Methyl-accepting chemotaxis protein McpS (mcpS) in Pseudomonas putida

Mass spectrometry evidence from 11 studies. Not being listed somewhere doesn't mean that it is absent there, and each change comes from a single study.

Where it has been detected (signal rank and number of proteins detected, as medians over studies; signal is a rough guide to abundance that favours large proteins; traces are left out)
- cultured cells	#630 of 2000 (11 studies, middle half 460 to 1000)

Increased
- CRISPRi PP_0813+PP_0814+PP_0815 vs control strain, in Pseudomonas putida KT2440 CRISPRi strains engineered for isoprenol production: 1.5× (n=3)
- CRISPRi PP_0814+PP_0815+PP_1506 vs control strain, in Pseudomonas putida KT2440 CRISPRi strains engineered for isoprenol production: 1.5× (n=3)

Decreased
- fleQ deletion vs parent strain, in engineered Pseudomonas putida KT2440 strain 2162 cells: 5× (n=4)
- isoprenol vs no isoprenol, in Pseudomonas putida KT2440 strain HGL0496 cultured in M9 glucose medium: 3.3× (n=3)
- isoprenol vs no isoprenol, in Pseudomonas putida KT2440 strain HGL0500 cultured in M9 glucose medium: 3.7× (n=3)
- isoprenol vs no isoprenol, in Pseudomonas putida KT2440 strain HGL0638 cultured in M9 glucose medium: 3.6× (n=3)
- acetate vs glucose as sole carbon source, in rhamnolipid-producing Pseudomonas putida JAG1 (KT2440 derivative) cells grown in M9 mineral medium: 2× (n=5)

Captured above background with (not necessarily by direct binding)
- PQQ2 probe vs native PQQ, in Pseudomonas putida KT2440 cells labeled in situ and enriched on streptavidin: 2.4× (n=4)